ego-2 (BRO1 domain-containing protein), Caenorhabditis elegans

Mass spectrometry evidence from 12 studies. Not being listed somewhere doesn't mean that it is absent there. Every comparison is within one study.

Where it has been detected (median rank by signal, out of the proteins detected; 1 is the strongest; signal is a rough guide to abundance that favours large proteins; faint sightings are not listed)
- young adult  #1700 of 5200 (2 studies, 940 to 2400)
- whole animal  #2700 of 5000 (3 studies, 2500 to 3100)
- whole body  #2700 of 4900 (2 studies, 2300 to 3100)
- whole organism  #3300 of 4900 (3 studies, 2800 to 3500)

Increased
- insoluble protein aggregates from Caenorhabditis elegans | day 6 vs day 0, wild type | 1.8-fold (n=3)
- whole adult C. elegans worms | day 15 vs day 1 of adulthood, wild type | 1.8-fold (n=4)

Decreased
- soluble fraction of lysate from non-synchronized hsp-17 deletion Caenorhabditis elegans heated at 37 °C | added Sip1 vs no added chaperone | 1.7-fold (n=4)

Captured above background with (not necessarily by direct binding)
- antiserum co-immunoprecipitations from lysate of mixed-stage Caenorhabditis elegans worms | Sip1 pull-down vs pre-immune serum control, at 20 °C | 4.3-fold (n=3)
- antiserum co-immunoprecipitations from lysate of mixed-stage Caenorhabditis elegans worms | Hsp16.2 pull-down vs pre-immune serum control, at 20 °C | 5.8-fold (n=3)
- antiserum co-immunoprecipitations from lysate of mixed-stage Caenorhabditis elegans worms | Sip1 pull-down vs pre-immune serum control, at 37 °C | 4.6-fold (n=3)
- antiserum co-immunoprecipitations from lysate of mixed-stage Caenorhabditis elegans worms | Hsp16.2 pull-down vs pre-immune serum control, at 37 °C | 6.6-fold (n=3)